**Q7Z4W8 (Heparin-binding protein HBp15) in Homo sapiens**

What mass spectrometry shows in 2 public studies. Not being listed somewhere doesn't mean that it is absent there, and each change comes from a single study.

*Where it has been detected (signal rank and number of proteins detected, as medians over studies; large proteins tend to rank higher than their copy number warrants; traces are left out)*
• LM2 cells — #2400 of 7400 (1 study)

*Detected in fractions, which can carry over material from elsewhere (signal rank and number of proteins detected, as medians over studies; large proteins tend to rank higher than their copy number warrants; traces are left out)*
• kidney organoids, cellular fraction — #240 of 4100 (1 study)
• kidney organoids, extracellular matrix — #220 of 3500 (1 study)